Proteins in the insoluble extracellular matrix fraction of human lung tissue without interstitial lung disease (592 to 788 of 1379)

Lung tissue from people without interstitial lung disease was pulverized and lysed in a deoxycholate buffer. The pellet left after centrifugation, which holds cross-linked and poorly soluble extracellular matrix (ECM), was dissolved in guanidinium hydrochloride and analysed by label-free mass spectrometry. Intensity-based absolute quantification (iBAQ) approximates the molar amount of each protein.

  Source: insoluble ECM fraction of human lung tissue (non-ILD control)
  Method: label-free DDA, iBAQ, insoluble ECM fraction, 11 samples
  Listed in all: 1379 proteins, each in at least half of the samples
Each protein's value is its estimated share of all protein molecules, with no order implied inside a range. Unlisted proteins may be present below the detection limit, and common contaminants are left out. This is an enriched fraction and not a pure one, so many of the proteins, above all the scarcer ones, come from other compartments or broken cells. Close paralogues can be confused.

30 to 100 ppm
  Alcohol dehydrogenase class-3 (ADH5): known location: cytoplasm
  Adipocyte enhancer-binding protein 1 (AEBP1): known location: secreted and cytoplasm
  Acidic leucine-rich nuclear phosphoprotein 32 family member A (ANP32A): known location: nucleus and cytoplasm
  Annexin A11 (ANXA11): known location: cytoplasm and melanosome
  Adipocyte plasma membrane-associated protein (APMAP): known location: membrane
  Apolipoprotein D (APOD): known location: secreted
  Aquaporin-4 (AQP4): known location: cell membrane and basolateral cell membrane
  Actin-related protein 2/3 complex subunit 2 (ARPC2): known location: cytoplasm and cytoskeleton
  Actin-related protein 2/3 complex subunit 5 (ARPC5): known location: cytoplasm and cytoskeleton
  ATP synthase peripheral stalk subunit b, mitochondrial (ATP5PB): known location: mitochondrion
  V-type proton ATPase subunit d 1 (ATP6V0D1): known location: membrane and lysosome
  BAG family molecular chaperone regulator 2 (BAG2)
  Barrier-to-autointegration factor (BANF1): known location: nucleus and chromosome
  Apoptosis regulator BAX (BAX): known location: mitochondrion and cytoplasm
  B-cell receptor-associated protein 31 (BCAP31): known location: endoplasmic reticulum
  Neurotrophic factor BDNF precursor form (BDNF): known location: secreted
  Complement C1q tumor necrosis factor-related protein 7 (C1QTNF7): known location: secreted
  Calpain small subunit 1 (CAPNS1): known location: cytoplasm and cell membrane
  Calcium-regulated heat-stable protein 1 (CARHSP1): known location: cytoplasm and p-body
  CD151 antigen (CD151): known location: cell membrane
  Platelet glycoprotein 4 (CD36): known location: cell membrane and membrane raft
  CD44 antigen (CD44): known location: cell membrane and cell projection
  Cadherin-13 (CDH13): known location: cell membrane and cytoplasm
  Cyclin-dependent kinase 17 (CDK17)
  Cell adhesion molecule CEACAM6 (CEACAM6): known location: cell membrane and apical cell membrane
  Cell adhesion molecule CEACAM8 (CEACAM8): known location: cell membrane and cell surface
  Carbohydrate sulfotransferase 14 (CHST14): known location: Golgi
  Clathrin light chain A (CLTA): known location: cytoplasmic vesicle membrane and membrane
  Calponin-2 (CNN2)
  Collagen alpha-1(XVI) chain (COL16A1): known location: secreted and extracellular space
  Collagen alpha-5(IV) chain (COL4A5): known location: secreted and extracellular space
  Coronin-1C (CORO1C): known location: cell membrane and cell projection
  Coactosin-like protein (COTL1): known location: cytoplasm and cytoskeleton
  Cytochrome c oxidase subunit 5A, mitochondrial (COX5A): known location: mitochondrion
  Protein CREG1 (CREG1): known location: secreted
  C-reactive protein (CRP): known location: secreted
  Citrate synthase, mitochondrial (CS): known location: mitochondrion
  Cystatin-B (CSTB): known location: cytoplasm and nucleus
  Cytochrome b5 type B (CYB5B): known location: mitochondrion
  NADH-cytochrome b5 reductase 1 (CYB5R1): known location: membrane
  Cytochrome c1, heme protein, mitochondrial (CYC1): known location: mitochondrion
  Drebrin-like protein (DBNL): known location: cytoplasm and cytoskeleton
  Probable ATP-dependent RNA helicase DDX17 (DDX17): known location: nucleus and nucleolus
  DENN domain-containing protein 5A (DENND5A): known location: Golgi
  DnaJ homolog subfamily A member 1 (DNAJA1): known location: membrane and cytoplasm
  DnaJ homolog subfamily C member 11 (DNAJC11): known location: mitochondrion
  DnaJ homolog subfamily C member 9 (DNAJC9): known location: nucleus and cytoplasm
  Dysferlin (DYSF): known location: cell membrane and sarcolemma
  Delta(3,5)-Delta(2,4)-dienoyl-CoA isomerase, mitochondrial (ECH1): known location: mitochondrion and peroxisome
  EH domain-containing protein 1 (EHD1): known location: recycling endosome membrane and early endosome membrane
  EH domain-containing protein 4 (EHD4): known location: early endosome membrane and recycling endosome membrane
  EMILIN-2 (EMILIN2): known location: secreted and extracellular space
  Protein 4.2 (EPB42): known location: cell membrane and cytoplasm
  Coagulation factor IX (F9): known location: secreted
  rRNA 2'-O-methyltransferase fibrillarin (FBL): known location: nucleus and nucleolus
  Fermitin family homolog 2 (FERMT2): known location: cytoplasm and cell cortex
  Filamin-C (FLNC): known location: cytoplasm and membrane
  Folate receptor beta (FOLR2): known location: cell membrane and secreted
  Fascin (FSCN1): known location: cytoplasm and cytosol
  RNA-binding protein FUS (FUS): known location: nucleus
  Neutral alpha-glucosidase AB (GANAB): known location: endoplasmic reticulum and Golgi
  Rab GDP dissociation inhibitor beta (GDI2): known location: cytoplasm and membrane
  Glycerol-3-phosphate dehydrogenase, mitochondrial (GPD2): known location: mitochondrion
  Glutathione peroxidase 1 (GPX1): known location: cytoplasm and mitochondrion
  Growth factor receptor-bound protein 2 (GRB2): known location: nucleus and cytoplasm
  Glutathione S-transferase omega-1 (GSTO1): known location: cytoplasm and cytosol
  Glycogenin-1 (GYG1): known location: cytoplasm and nucleus
  Very-long-chain (3R)-3-hydroxyacyl-CoA dehydratase 3 (HACD3): known location: endoplasmic reticulum
  Trifunctional enzyme subunit beta, mitochondrial (HADHB): known location: mitochondrion and endoplasmic reticulum
  Hepatoma-derived growth factor (HDGF): known location: nucleus and cytoplasm
  HLA class II histocompatibility antigen, DRB1 beta chain (HLA-DRB1): known location: cell membrane and endoplasmic reticulum
  Heterogeneous nuclear ribonucleoprotein A/B (HNRNPAB): known location: nucleus and cytoplasm
  Heterogeneous nuclear ribonucleoprotein D-like (HNRNPDL): known location: nucleus and cytoplasm
  Heterogeneous nuclear ribonucleoprotein F (HNRNPF): known location: nucleus and nucleoplasm
  Heterogeneous nuclear ribonucleoprotein H (HNRNPH1): known location: nucleus and nucleoplasm
  Heterogeneous nuclear ribonucleoprotein M (HNRNPM): known location: nucleus and nucleolus
  Heterogeneous nuclear ribonucleoprotein R (HNRNPR): known location: nucleus and microsome
  3-hydroxyacyl-CoA dehydrogenase type-2 (HSD17B10): known location: mitochondrion
  Very-long-chain 3-oxoacyl-CoA reductase (HSD17B12): known location: endoplasmic reticulum
  Heat shock 70 kDa protein 4 (HSPA4): known location: cytoplasm
  E3 ubiquitin-protein ligase HUWE1 (HUWE1): known location: cytoplasm and nucleus
  Inter-alpha-trypsin inhibitor heavy chain H1 (ITIH1): known location: secreted
  KH domain-containing, RNA-binding, signal transduction-associated protein 1 (KHDRBS1): known location: nucleus and cytoplasm
  Glutathione S-transferase LANCL1 (LANCL1): known location: cytoplasm and cell membrane
  Cytosol aminopeptidase (LAP3): known location: cytoplasm
  Lipopolysaccharide-binding protein (LBP): known location: secreted and cytoplasmic granule membrane
  Beta-1,3-N-acetylglucosaminyltransferase lunatic fringe (LFNG): known location: Golgi
  Galectin-3-binding protein (LGALS3BP): known location: secreted and extracellular space
  LIM and senescent cell antigen-like-containing domain protein 1 (LIMS1): known location: cell junction and focal adhesion
  Lamin-B1 (LMNB1): known location: nucleus
  Protein-lysine 6-oxidase (LOX): known location: secreted and extracellular space
  Lipoma-preferred partner (LPP): known location: nucleus and cytoplasm
  Leukotriene A-4 hydrolase (LTA4H): known location: cytoplasm
  Latexin (LXN): known location: cytoplasm
  Core histone macro-H2A.2 (MACROH2A2): known location: nucleus and chromosome
  MAM domain-containing protein 2 (MAMDC2): known location: secreted and extracellular space
  Myristoylated alanine-rich C-kinase substrate (MARCKS): known location: cell membrane and cytoplasm
  Macrophage metalloelastase (MMP12): known location: secreted and extracellular space
  Cytochrome c oxidase subunit 1 (MT-CO1): known location: mitochondrion
  Myosin-14 (MYH14)
  Unconventional myosin-Ib (MYO1B)
  NADH dehydrogenase [ubiquinone] 1 alpha subcomplex subunit 10, mitochondrial (NDUFA10): known location: mitochondrion
  NADH dehydrogenase [ubiquinone] 1 beta subcomplex subunit 8, mitochondrial (NDUFB8): known location: mitochondrion
  NADH dehydrogenase [ubiquinone] iron-sulfur protein 2, mitochondrial (NDUFS2): known location: mitochondrion
  Polyadenylate-binding protein 1 (PABPC1): known location: cytoplasm and stress granule
  Platelet-activating factor acetylhydrolase IB subunit alpha2 (PAFAH1B2): known location: cytoplasm
  Alpha-parvin (PARVA): known location: cell junction and focal adhesion
  Pyruvate dehydrogenase E1 component subunit alpha, somatic form, mitochondrial (PDHA1): known location: mitochondrion
  PDZ and LIM domain protein 7 (PDLIM7): known location: cytoplasm and cytoskeleton
  6-phosphogluconate dehydrogenase, decarboxylating (PGD): known location: cytoplasm
  Polymeric immunoglobulin receptor (PIGR): known location: cell membrane and secreted
  Plectin (PLEC): known location: cytoplasm and cytoskeleton
  Plasminogen receptor (KT) (PLGRKT): known location: cell membrane
  Phospholipid scramblase 1 (PLSCR1): known location: cell membrane and nucleus
  Plexin domain-containing protein 2 (PLXDC2): known location: membrane
  Podocan (PODN): known location: secreted and extracellular space
  Inorganic pyrophosphatase 2, mitochondrial (PPA2): known location: mitochondrion
  Palmitoyl-protein thioesterase 1 (PPT1): known location: lysosome and secreted
  Thioredoxin-dependent peroxide reductase, mitochondrial (PRDX3): known location: mitochondrion and cytoplasm
  Glucosidase 2 subunit beta (PRKCSH): known location: endoplasmic reticulum
  Proteasome subunit alpha type-5 (PSMA5): known location: cytoplasm and nucleus
  Proteasome subunit alpha type-6 (PSMA6): known location: cytoplasm and nucleus
  Proteasome subunit alpha type-7 (PSMA7): known location: cytoplasm and nucleus
  Prostaglandin E synthase 3 (PTGES3): known location: cytoplasm
  Sulfhydryl oxidase 1 (QSOX1): known location: Golgi and secreted
  Ras-related protein Rab-2A (RAB2A): known location: endoplasmic reticulum and melanosome
  Ras-related protein Rab-5B (RAB5B): known location: cell membrane and early endosome membrane
  Ras-related C3 botulinum toxin substrate 1 (RAC1): known location: cell membrane and melanosome
  Ras-related C3 botulinum toxin substrate 2 (RAC2): known location: cytoplasm
  RNA-binding protein 3 (RBM3): known location: nucleus and cytoplasm
  RNA-binding motif protein, X chromosome (RBMX): known location: nucleus
  Large ribosomal subunit protein uL11 (RPL12): known location: cytoplasm
  Small ribosomal subunit protein eS10 (RPS10): known location: cytoplasm and nucleus
  Small ribosomal subunit protein eS12 (RPS12): known location: cytoplasm and nucleus
  Small ribosomal subunit protein uS19 (RPS15): known location: cytoplasm
  Ras-related protein R-Ras (RRAS): known location: cell membrane
  Serum amyloid A-1 protein (SAA1): known location: secreted
  Syntenin-1 (SDCBP): known location: cell junction and focal adhesion
  Succinate dehydrogenase [ubiquinone] flavoprotein subunit, mitochondrial (SDHA): known location: mitochondrion
  Signal peptidase complex catalytic subunit SEC11A (SEC11A): known location: endoplasmic reticulum
  Semaphorin-3B (SEMA3B): known location: secreted and endoplasmic reticulum
  Plasma protease C1 inhibitor (SERPING1): known location: secreted
  Protein SET (SET): known location: cytoplasm and cytosol
  Splicing factor, proline- and glutamine-rich (SFPQ): known location: nucleus and cytoplasm
  S-phase kinase-associated protein 1 (SKP1)
  Electrogenic aspartate/glutamate antiporter SLC25A12, mitochondrial (SLC25A12): known location: mitochondrion
  Mitochondrial carnitine/acylcarnitine carrier protein (SLC25A20): known location: mitochondrion
  Small nuclear ribonucleoprotein Sm D2 (SNRPD2): known location: cytoplasm and cytosol
  Small nuclear ribonucleoprotein Sm D3 (SNRPD3): known location: cytoplasm and cytosol
  Sclerostin domain-containing protein 1 (SOSTDC1): known location: secreted
  Signal peptidase complex subunit 2 (SPCS2): known location: endoplasmic reticulum
  Signal peptidase complex subunit 3 (SPCS3): known location: endoplasmic reticulum
  Secreted phosphoprotein 24 (SPP2): known location: secreted
  Spectrin beta chain, non-erythrocytic 1 (SPTBN1): known location: cytoplasm and cytoskeleton
  Serine/arginine-rich splicing factor 2 (SRSF2): known location: nucleus and nucleoplasm
  Single-stranded DNA-binding protein, mitochondrial (SSBP1): known location: mitochondrion
  Translocon-associated protein subunit alpha (SSR1): known location: endoplasmic reticulum
  Hsc70-interacting protein (ST13): known location: cytoplasm
  Dolichyl-diphosphooligosaccharide--protein glycosyltransferase subunit STT3A (STT3A): known location: endoplasmic reticulum
  TAR DNA-binding protein 43 (TARDBP): known location: nucleus and cytoplasm
  Very-long-chain enoyl-CoA reductase (TECR): known location: endoplasmic reticulum
  Protein TFG (TFG): known location: endoplasmic reticulum
  Thrombospondin type-1 domain-containing protein 4 (THSD4): known location: secreted and extracellular space
  Talin-1 (TLN1): known location: cell projection and ruffle membrane
  Transmembrane emp24 domain-containing protein 2 (TMED2): known location: cytoplasmic vesicle membrane and cytoplasmic vesicle
  Transmembrane emp24 domain-containing protein 5 (TMED5): known location: endoplasmic reticulum and Golgi
  Transmembrane emp24 domain-containing protein 7 (TMED7): known location: endoplasmic reticulum and Golgi
  Tropomyosin alpha-3 chain (TPM3): known location: cytoplasm and cytoskeleton
  Translationally-controlled tumor protein (TPT1): known location: cytoplasm
  Tubulin alpha-4A chain (TUBA4A): known location: cytoplasm and cytoskeleton
  Splicing factor U2AF 65 kDa subunit (U2AF2): known location: nucleus
  Versican core protein (VCAN): known location: secreted and extracellular space
  14-3-3 protein gamma (YWHAG): known location: cytoplasm and cytosol
  14-3-3 protein theta (YWHAQ): known location: cytoplasm

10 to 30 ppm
  ATP-binding cassette sub-family D member 3 (ABCD3): known location: peroxisome
  Very long-chain specific acyl-CoA dehydrogenase, mitochondrial (ACADVL): known location: mitochondrion
  Alpha-centractin (ACTR1A): known location: cytoplasm and cytoskeleton
  Angiotensinogen (AGT): known location: secreted
  Adenine phosphoribosyltransferase (APRT): known location: cytoplasm
  Mitotic checkpoint protein BUB3 (BUB3): known location: nucleus and chromosome
  T-complex protein 1 subunit gamma (CCT3): known location: cytoplasm
  Liver carboxylesterase 1 (CES1): known location: endoplasmic reticulum and cytoplasm
  Cathepsin F (CTSF): known location: lysosome
  S-formylglutathione hydrolase (ESD): known location: cytoplasm and cytoplasmic vesicle
  Adenosine 5'-monophosphoramidase HINT1 (HINT1): known location: cytoplasm and nucleus
  Left-right determination factor 2 (LEFTY2): known location: secreted
  Lysyl oxidase homolog 1 (LOXL1): known location: secreted and extracellular space
  Alpha-1,3-mannosyl-glycoprotein 2-beta-N-acetylglucosaminyltransferase (MGAT1): known location: Golgi and cytoplasm
  Phosphoglucomutase-1 (PGM1): known location: cytoplasm
  Phospholipase B-like 1 (PLBD1): known location: lysosome
  Ribose-phosphate pyrophosphokinase 1 (PRPS1)
  Septin-11 (SEPTIN11): known location: cytoplasm and cytoskeleton
  U1 small nuclear ribonucleoprotein 70 kDa (SNRNP70): known location: nucleus and nucleoplasm
  Transforming growth factor beta-1-induced transcript 1 protein (TGFB1I1): known location: cell junction and focal adhesion
  Thioredoxin domain-containing protein 5 (TXNDC5): known location: endoplasmic reticulum
  Cytochrome b-c1 complex subunit 7 (UQCRB): known location: mitochondrion
  X-ray repair cross-complementing protein 5 (XRCC5): known location: nucleus and nucleolus